## Aspartic proteinase A1 (ZEAMMB73_Zm00001d035621), Zea mays

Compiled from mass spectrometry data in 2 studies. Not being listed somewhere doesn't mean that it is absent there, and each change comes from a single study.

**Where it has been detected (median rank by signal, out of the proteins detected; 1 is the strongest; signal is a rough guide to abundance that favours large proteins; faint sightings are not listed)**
  embryo  #440 of 1400 (1 study)
  root  #1200 of 2200 (1 study)

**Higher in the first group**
  mature zygotic embryos of maize Tuxpeño VS-535 vs immature zygotic embryos of maize Tuxpeño VS-535 | mature embryo vs immature embryo | 5.6-fold (n=3)